== Hsc70Cb (Hsc70Cb, isoform A), Drosophila melanogaster [M9MSL3] ==

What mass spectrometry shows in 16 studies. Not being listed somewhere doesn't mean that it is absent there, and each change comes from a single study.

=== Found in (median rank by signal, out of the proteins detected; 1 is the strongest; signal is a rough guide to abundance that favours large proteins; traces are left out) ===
- S2R+ cells [no. 78 of 4200 (1 study)]
- trachea [no. 130 of 700 (1 study)]
- head [no. 360 of 5300 (3 studies, 240 to 440)]
- midgut [no. 260 of 1400 (3 studies, 240 to 300)]
- whole body [no. 470 of 3100 (3 studies, 210 to 560)]
- flight muscle [no. 420 of 2200 (1 study)]
- female reproductive tract [no. 510 of 1700 (1 study)]
- male accessory gland [no. 570 of 1500 (1 study)]

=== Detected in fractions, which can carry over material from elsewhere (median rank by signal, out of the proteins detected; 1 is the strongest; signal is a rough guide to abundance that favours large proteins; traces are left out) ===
- L2-4 cells, cytoplasm [no. 140 of 3300 (1 study)]
- brain, mitochondria [no. 130 of 2000 (1 study)]
- L2-4 cells, membranes [no. 200 of 3900 (1 study)]
- L2-4 cells, soluble nuclear extract [no. 280 of 3800 (1 study)]
- L2-4 cells, chromatin [no. 310 of 3400 (1 study)]

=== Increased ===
- dissected guts of adult male Drosophila melanogaster | P. entomophila infection (6 h) vs uninfected | 1.8× (n=5)
- dissected guts of adult male Drosophila melanogaster | P. entomophila infection (16 h) vs uninfected | 2.3× (n=5)
- dissected guts of adult female Drosophila melanogaster | P. entomophila infection (16 h) vs uninfected | 2.8× (n=5)
- indirect flight muscles of adult Drosophila melanogaster | salm knockdown vs wild type | 1.5× (n=2)

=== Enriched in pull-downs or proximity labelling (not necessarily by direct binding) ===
- NeutrAvidin pull-downs of biotinylated proteins from fat body of Drosophila melanogaster larvae 6 h after wing imaginal disc ablation | Golgi Mgat2-TurboID vs lacZ without TurboID | 3.1× (n=3)
- NeutrAvidin pull-downs of biotinylated proteins from fat body of Drosophila melanogaster larvae 6 h after wing imaginal disc ablation | cytosolic V5-TurboID vs lacZ without TurboID | 21× (n=3)
- NeutrAvidin pull-downs of biotinylated proteins from fat body of Drosophila melanogaster larvae 0 h after wing imaginal disc ablation | Golgi Mgat2-TurboID vs lacZ without TurboID | 6.5× (n=3)
- NeutrAvidin pull-downs of biotinylated proteins from fat body of Drosophila melanogaster larvae 0 h after wing imaginal disc ablation | cytosolic V5-TurboID vs lacZ without TurboID | 51× (n=3)